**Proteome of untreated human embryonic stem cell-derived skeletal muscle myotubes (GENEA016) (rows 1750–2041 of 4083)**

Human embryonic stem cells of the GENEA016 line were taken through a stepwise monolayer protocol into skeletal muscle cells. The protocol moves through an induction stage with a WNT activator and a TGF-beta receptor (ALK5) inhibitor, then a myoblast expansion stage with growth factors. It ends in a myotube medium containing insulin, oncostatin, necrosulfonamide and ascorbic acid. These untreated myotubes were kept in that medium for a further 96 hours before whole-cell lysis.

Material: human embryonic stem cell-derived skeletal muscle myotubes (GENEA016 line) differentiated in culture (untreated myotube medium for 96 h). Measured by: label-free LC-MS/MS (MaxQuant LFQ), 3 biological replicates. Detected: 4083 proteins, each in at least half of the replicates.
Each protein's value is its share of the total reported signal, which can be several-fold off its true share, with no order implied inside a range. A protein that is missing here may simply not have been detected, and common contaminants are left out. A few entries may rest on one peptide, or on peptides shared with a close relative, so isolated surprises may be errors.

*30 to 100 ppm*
gene_name	protein
AARSD1/PTGES3L	Alanyl-tRNA editing protein Aarsd1
ABCF3	ATP-binding cassette sub-family F member 3
ABHD11	sn-1-specific diacylglycerol lipase ABHD11
ABHD16A	Phosphatidylserine lipase ABHD16A
ACAA1	3-ketoacyl-CoA thiolase, peroxisomal
ACADSB	Short/branched chain specific acyl-CoA dehydrogenase, mitochondrial
ACOX3	Peroxisomal acyl-coenzyme A oxidase 3
ADAM10	Disintegrin and metalloproteinase domain-containing protein 10
ADI1	Acireductone dioxygenase
ADNP	Activity-dependent neuroprotector homeobox protein
AFDN	Afadin
AGRN	Agrin
AHSA1	Activator of 90 kDa heat shock protein ATPase homolog 1
AK3	GTP:AMP phosphotransferase AK3, mitochondrial
AKT1	RAC-alpha serine/threonine-protein kinase
ALDH1L2	Mitochondrial 10-formyltetrahydrofolate dehydrogenase
ALDH6A1	Methylmalonate-semialdehyde/malonate-semialdehyde dehydrogenase [acylating], mitochondrial
AMDHD2	N-acetylglucosamine-6-phosphate deacetylase
AMPD2	AMP deaminase 2
ANAPC1	Anaphase-promoting complex subunit 1
AP3M1	AP-3 complex subunit mu-1
APOBEC3C	DNA dC->dU-editing enzyme APOBEC-3C
APPL1	DCC-interacting protein 13-alpha
ARFGEF1	Brefeldin A-inhibited guanine nucleotide-exchange protein 1
ARHGAP35	Rho GTPase-activating protein 35
ARHGEF1	Rho guanine nucleotide exchange factor 1
ARHGEF7	Rho guanine nucleotide exchange factor 7
ARMC6	Armadillo repeat-containing protein 6
ARMC8	Armadillo repeat-containing protein 8
ARMCX2	Armadillo repeat-containing X-linked protein 2
ARPC4	Actin-related protein 2/3 complex subunit 4
AS3MT	Arsenite methyltransferase
ASCC1	Activating signal cointegrator 1 complex subunit 1
ATAD3B	ATPase family AAA domain-containing protein 3B
ATP2B1/ATP2B2	Plasma membrane calcium-transporting ATPase 1
BABAM2	BRISC and BRCA1-A complex member 2
BAZ1B	Tyrosine-protein kinase BAZ1B
BCAT1	Branched-chain-amino-acid aminotransferase, cytosolic
BCCIP	BRCA2 and CDKN1A-interacting protein
CAND2	Cullin-associated NEDD8-dissociated protein 2
CARD19	Caspase recruitment domain-containing protein 19
CARS2	Probable cysteine--tRNA ligase, mitochondrial
CASQ2	Calsequestrin-2
CDK4/CDK15	Cyclin-dependent kinase 4
CDK5RAP3	CDK5 regulatory subunit-associated protein 3
CERCAM	Inactive glycosyltransferase 25 family member 3
CERT1	Ceramide transfer protein
CLPTM1L	Lipid scramblase CLPTM1L
CLUH/PCDHAC2	Clustered mitochondria protein homolog
COL4A1	Collagen alpha-1(IV) chain
COPG2/PIGB	Coatomer subunit gamma-2
COPS4	COP9 signalosome complex subunit 4
CPSF1	Cleavage and polyadenylation specificity factor subunit 1
CPSF2	Cleavage and polyadenylation specificity factor subunit 2
CREG1	Protein CREG1
CRYAB	Alpha-crystallin B chain
CSNK2A1/CSNK2A3	Casein kinase II subunit alpha
CTNNBL1	Beta-catenin-like protein 1
CTPS2	CTP synthase 2
CYGB	Cytoglobin
DAB2	Disabled homolog 2
DBT	Lipoamide acyltransferase component of branched-chain alpha-keto acid dehydrogenase complex, mitochondrial
DCAKD	Dephospho-CoA kinase domain-containing protein
DCPS	m7GpppX diphosphatase
DCTN4	Dynactin subunit 4
DDR2	Discoidin domain-containing receptor 2
DDX27	Probable ATP-dependent RNA helicase DDX27
DDX50	ATP-dependent RNA helicase DDX50
DFFA	DNA fragmentation factor subunit alpha
DHX36	ATP-dependent DNA/RNA helicase DHX36
DIAPH1	Protein diaphanous homolog 1
DNAAF5	Dynein axonemal assembly factor 5
DNAJC11	DnaJ homolog subfamily C member 11
DNPH1	5-hydroxymethyl-dUMP N-hydrolase
DOP1B	Protein DOP1B
DPM1	Dolichol-phosphate mannosyltransferase subunit 1
DRG2	Developmentally-regulated GTP-binding protein 2
EARS2	Nondiscriminating glutamyl-tRNA synthetase EARS2, mitochondrial
ECE1	Endothelin-converting enzyme 1
ECHDC1	Ethylmalonyl-CoA decarboxylase
EDEM3	ER degradation-enhancing alpha-mannosidase-like protein 3
EEFSEC	Selenocysteine-specific elongation factor
EFL1	Elongation factor-like GTPase 1
EIF2B5	Translation initiation factor eIF2B subunit epsilon
ENAH	Protein enabled homolog
EPHX1	Epoxide hydrolase 1
FAF2	FAS-associated factor 2
FAM3C	Protein FAM3C
FARP1	FERM, ARHGEF and pleckstrin domain-containing protein 1
FECH	Ferrochelatase, mitochondrial
FILIP1	Filamin-A-interacting protein 1
FKBP15	FK506-binding protein 15
FKBP1A	Peptidyl-prolyl cis-trans isomerase FKBP1A
FKBP7	Peptidyl-prolyl cis-trans isomerase FKBP7
FKBP9	Peptidyl-prolyl cis-trans isomerase FKBP9
FLAD1	FAD synthase
FOXK1/FOXK2	Forkhead box protein K1
FUBP3	Far upstream element-binding protein 3
FXR1	RNA-binding protein FXR1
FYCO1	FYVE and coiled-coil domain-containing protein 1
FYN	Tyrosine-protein kinase Fyn
GCDH	Glutaryl-CoA dehydrogenase, mitochondrial
GHITM	Growth hormone-inducible transmembrane protein
GNA13	Guanine nucleotide-binding protein subunit alpha-13
GOLGA3	Golgin subfamily A member 3
H1-0	Histone H1.0
H1-1	Histone H1.1
HBS1L	HBS1-like protein
HDHD5	Haloacid dehalogenase-like hydrolase domain-containing 5
HK2	Hexokinase-2
HMOX2	Heme oxygenase 2
HNRNPF	Heterogeneous nuclear ribonucleoprotein F
HSPA14	Heat shock 70 kDa protein 14
HSPBP1	Hsp70-binding protein 1
IFT27	Intraflagellar transport protein 27 homolog
IK	Protein Red
IKBKB	Inhibitor of nuclear factor kappa-B kinase subunit beta
IPO9	Importin-9
IRGQ	Immunity-related GTPase family Q protein
KGD4	Alpha-ketoglutarate dehydrogenase component 4
KIAA2013	Uncharacterized protein KIAA2013
KIF13B/KIF16B	Kinesin-like protein KIF13B
KIF23	Kinesin-like protein KIF23
KIF2A/KIF2B	Kinesin-like protein KIF2A
KLHL40	Kelch-like protein 40
KPNA3	Importin subunit alpha-4
KPNA6	Importin subunit alpha-7
LAMB2	Laminin subunit beta-2
LCP1	Plastin-2
LETM1	Mitochondrial proton/calcium exchanger protein
LIPA	Lysosomal acid lipase/cholesteryl ester hydrolase
LRBA	Lipopolysaccharide-responsive and beige-like anchor protein
LRRFIP1	Leucine-rich repeat flightless-interacting protein 1
MAGED1	Melanoma-associated antigen D1
MAP2K1	Dual specificity mitogen-activated protein kinase kinase 1
MAP7D1	MAP7 domain-containing protein 1
MCAM	Cell surface glycoprotein MUC18
MCM4	DNA replication licensing factor MCM4
MCM5	DNA replication licensing factor MCM5
MCM6	DNA replication licensing factor MCM6
ME3	NADP-dependent malic enzyme, mitochondrial
MESD	LRP chaperone MESD
METAP2	Methionine aminopeptidase 2
MGAT1	Alpha-1,3-mannosyl-glycoprotein 2-beta-N-acetylglucosaminyltransferase
MINPP1	Multiple inositol polyphosphate phosphatase 1
MMAB	Corrinoid adenosyltransferase MMAB
MOSPD2	Motile sperm domain-containing protein 2
MROH1	Maestro heat-like repeat-containing protein family member 1
MRPL16	Large ribosomal subunit protein uL16m
MRPL24	Large ribosomal subunit protein uL24m
MRPL27	Large ribosomal subunit protein bL27m
MRPL43	Large ribosomal subunit protein mL43
MRPS18C	Small ribosomal subunit protein bS18m
MRPS23	Small ribosomal subunit protein mS23
MSH2	DNA mismatch repair protein Msh2
MT-ND5	NADH-ubiquinone oxidoreductase chain 5
MTAP	S-methyl-5'-thioadenosine phosphorylase
MTDH	Protein LYRIC
MTX1	Metaxin-1
MXRA5	Matrix-remodeling-associated protein 5
MYLK	Myosin light chain kinase, smooth muscle
MYOM1	Myomesin-1
MYOT	Myotilin
NASP	Nuclear autoantigenic sperm protein
NCAPD2/FKBP4	Condensin complex subunit 1
NDUFA1	NADH dehydrogenase [ubiquinone] 1 alpha subcomplex subunit 1
NDUFS8	NADH dehydrogenase [ubiquinone] iron-sulfur protein 8, mitochondrial
NEK9	Serine/threonine-protein kinase Nek9
NIBAN1	Protein Niban 1
NIP7	60S ribosome subunit biogenesis protein NIP7 homolog
NOL6	Nucleolar protein 6
NOL9	Polynucleotide 5'-hydroxyl-kinase NOL9
NRAS	GTPase NRas
NRBP1	Nuclear receptor-binding protein
NUDT16	U8 snoRNA-decapping enzyme
NUMB	Protein numb homolog
NUP188	Nucleoporin NUP188
NUP54	Nucleoporin p54
NUP88	Nuclear pore complex protein Nup88
OSBPL8	Oxysterol-binding protein-related protein 8
OSTC	Oligosaccharyltransferase complex subunit OSTC
OSTF1	Osteoclast-stimulating factor 1
OXCT1/OXCT2	Succinyl-CoA:3-ketoacid coenzyme A transferase 1, mitochondrial
PACS2	Phosphofurin acidic cluster sorting protein 2
PDCL3	Phosducin-like protein 3
PDK1	[Pyruvate dehydrogenase (acetyl-transferring)] kinase isozyme 1, mitochondrial
PGM5	Phosphoglucomutase-like protein 5
PIN1	Peptidyl-prolyl cis-trans isomerase NIMA-interacting 1
PIN4	Peptidyl-prolyl cis-trans isomerase NIMA-interacting 4
PLXNA1	Plexin-A1
PNN	Pinin
POLDIP2	Polymerase delta-interacting protein 2
POLDIP3	Polymerase delta-interacting protein 3
POP1	Ribonucleases P/MRP protein subunit POP1
PPAT	Amidophosphoribosyltransferase
PPCS	Phosphopantothenate--cysteine ligase
PPIF	Peptidyl-prolyl cis-trans isomerase F, mitochondrial
PPL	Periplakin
PPM1F	Protein phosphatase 1F
PPP4R1	Serine/threonine-protein phosphatase 4 regulatory subunit 1
PRKAB1	5'-AMP-activated protein kinase subunit beta-1
PRKRA	Interferon-inducible double-stranded RNA-dependent protein kinase activator A
PRMT1	Protein arginine N-methyltransferase 1
PRP4K	Serine/threonine-protein kinase PRP4 homolog
PRSS23	Serine protease 23
PTGDS	Prostaglandin-H2 D-isomerase
PTK7	Inactive tyrosine-protein kinase 7
PTP4A2	Protein tyrosine phosphatase type IVA 2
PTPN9	Tyrosine-protein phosphatase non-receptor type 9
PWP2	Periodic tryptophan protein 2 homolog
RAB6B/RAB6A	Ras-related protein Rab-6B
RABGAP1	Rab GTPase-activating protein 1
RABL6	Rab-like protein 6
RAPGEF1	Rap guanine nucleotide exchange factor 1
RAVER1	Ribonucleoprotein PTB-binding 1
RBFOX2	RNA binding protein fox-1 homolog 2
RBM15	RNA-binding protein 15
RBM4/RBM4B	RNA-binding protein 4
RHEB	GTP-binding protein Rheb
RMDN1	Regulator of microtubule dynamics protein 1
RNMT	mRNA cap guanine-N(7) methyltransferase
RNPS1	RNA-binding protein with serine-rich domain 1
ROCK2	Rho-associated protein kinase 2
RP2	Protein XRP2
RPRD1B/RPRD1A	Regulation of nuclear pre-mRNA domain-containing protein 1B
RPS21	Small ribosomal subunit protein eS21
RPS27	Small ribosomal subunit protein eS27
RRAGA/RRAGB	Ras-related GTP-binding protein A
RTN2	Reticulon-2
RTRAF	RNA transcription, translation and transport factor protein
S100A13	Protein S100-A13
SCO1	Protein SCO1 homolog, mitochondrial
SCPEP1	Retinoid-inducible serine carboxypeptidase
SCYL1	N-terminal kinase-like protein
SEC11B	Putative signal peptidase complex catalytic subunit SEC11B
SEC16A	Protein transport protein Sec16A
SEPHS1	Selenide, water dikinase 1
SERPINB1	Leukocyte elastase inhibitor
SERPINB8	Serpin B8
SERPINE1	Plasminogen activator inhibitor 1
SET/SETSIP	Protein SET
SIAE	Sialate O-acetylesterase
SLC25A4	ADP/ATP translocase 1
SLC44A2	Choline transporter-like protein 2
SMC1A	Structural maintenance of chromosomes protein 1A
SNU13	NHP2-like protein 1
SNX17	Sorting nexin-17
SORD	Sorbitol dehydrogenase
SRGAP2/SRGAP2B	SLIT-ROBO Rho GTPase-activating protein 2
SRP19	Signal recognition particle 19 kDa protein
SRPRA	Signal recognition particle receptor subunit alpha
SSBP1	Single-stranded DNA-binding protein, mitochondrial
SSR4	Translocon-associated protein subunit delta
STAT3	Signal transducer and activator of transcription 3
STBD1	Starch-binding domain-containing protein 1
STT3B	Dolichyl-diphosphooligosaccharide--protein glycosyltransferase subunit STT3B
SUN1	SUN domain-containing protein 1
SUN2	SUN domain-containing protein 2
SWAP70	Switch-associated protein 70
TAP2	Antigen peptide transporter 2
TARDBP	TAR DNA-binding protein 43
TBC1D13	TBC1 domain family member 13
TBC1D22A/TBC1D22B	TBC1 domain family member 22A
TCF25	Ribosome quality control complex subunit TCF25
TFG	Protein TFG
THEMIS2	Protein THEMIS2
THUMPD3	tRNA (guanine(6)-N(2))-methyltransferase THUMP3
TIMP3	Metalloproteinase inhibitor 3
TMEM263	Transmembrane protein 263
TMTC3/TMTC4	Protein O-mannosyl-transferase TMTC3
TNKS1BP1	182 kDa tankyrase-1-binding protein
TNPO2	Transportin-2
TNPO3	Transportin-3
TPM4/CCDC57	Tropomyosin alpha-4 chain
TRIM55	Tripartite motif-containing protein 55
TRMT6	tRNA (adenine(58)-N(1))-methyltransferase non-catalytic subunit TRM6
TXNIP	Thioredoxin-interacting protein
U2AF1/U2AF1L4	Splicing factor U2AF 35 kDa subunit
UBAP2L	Ubiquitin-associated protein 2-like
UBE4A	Ubiquitin conjugation factor E4 A
UBR5	E3 ubiquitin-protein ligase UBR5
UBXN4	UBX domain-containing protein 4
UFD1	Ubiquitin recognition factor in ER-associated degradation protein 1
UGGT2	UDP-glucose:glycoprotein glucosyltransferase 2
UMPS	Uridine 5'-monophosphate synthase
USP24	Ubiquitin carboxyl-terminal hydrolase 24
VPS53	Vacuolar protein sorting-associated protein 53 homolog
WDR77	Methylosome protein WDR77
WDR82	WD repeat-containing protein 82
XPO5	Exportin-5
XRN1	5'-3' exoribonuclease 1
ZC3H15	Zinc finger CCCH domain-containing protein 15